== Transcriptional repressor NrdR (nrdR) in Staphylococcus aureus ==

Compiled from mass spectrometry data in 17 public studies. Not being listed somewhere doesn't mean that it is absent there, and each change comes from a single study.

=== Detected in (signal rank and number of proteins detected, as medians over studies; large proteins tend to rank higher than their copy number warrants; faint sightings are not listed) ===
• cultured cells | rank 670 of 1500 (14 studies, middle half 590 to 870)

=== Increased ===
• pooled human serum (2 h) vs RPMI 1640 medium (2 h) — Staphylococcus aureus strain BPH2819 cultured cells — 2.3x (n=6)
• growth on bovine serum vs growth on BHI — Staphylococcus aureus JE2 (MRSA) cultures grown on agar — 3.6x (n=5)
• growth in milk vs growth on BHI — Staphylococcus aureus JE2 (MRSA) cultures grown on agar — 2.7x (n=5)

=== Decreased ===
• monensin-resistant mutant 3 vs susceptible parent strain — Staphylococcus aureus USA300 JE2 strains grown in Mueller-Hinton broth — 1.4x (n=2)